Enhancer of mRNA-decapping protein 4 (EDC4), Sus scrofa [F1S2J4]

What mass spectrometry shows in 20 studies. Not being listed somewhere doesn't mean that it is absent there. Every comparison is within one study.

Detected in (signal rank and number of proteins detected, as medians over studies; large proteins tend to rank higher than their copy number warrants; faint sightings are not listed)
- peripheral blood mononuclear cells: no. 610 of 2800 (1 study)
- pancreatic ductal organoids: no. 1500 of 8300 (1 study)
- stomach pylorus: no. 1000 of 3000 (1 study)
- granulosa cells: no. 1300 of 3700 (2 studies, 1100 to 1500)
- proximal colon: no. 1400 of 3500 (1 study)
- cecum: no. 1500 of 3500 (1 study)
- left atrium: no. 1800 of 5200 (1 study)
- right ventricle: no. 1800 of 5000 (1 study)
- left ventricle: no. 1800 of 5000 (1 study)
- right atrium: no. 1900 of 5200 (1 study)
- pituitary gland: no. 2200 of 6400 (1 study)
- IPEC-J2 cells: no. 1300 of 2000 (1 study)
- pancreas: no. 2400 of 6500 (2 studies, 2100 to 2600)
- lung: no. 2300 of 6100 (1 study)
- stomach fundus: no. 1500 of 2400 (1 study)
- heart: no. 1500 of 2400 (1 study)
- duodenum: no. 1900 of 3500 (1 study)
- liver: no. 2600 of 5600 (1 study)
- endometrium: no. 2500 of 5100 (1 study)
- skeletal muscle: no. 1900 of 3000 (1 study)
- lung: no. 2400 of 4600 (1 study)
- anterior pituitary cells: no. 2900 of 6400 (1 study)
- lung lower lobe: no. 2100 of 3200 (1 study)
- caudate nucleus: no. 3000 of 5100 (1 study)
- cerebral cortex: no. 2900 of 4600 (1 study)
- longissimus dorsi muscle: no. 3000 of 5100 (1 study)

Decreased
- 6 months vs 0 months old, large-body Lijiang pigs, in longissimus dorsi muscle of large-body Lijiang pigs: 1.6x (n=3)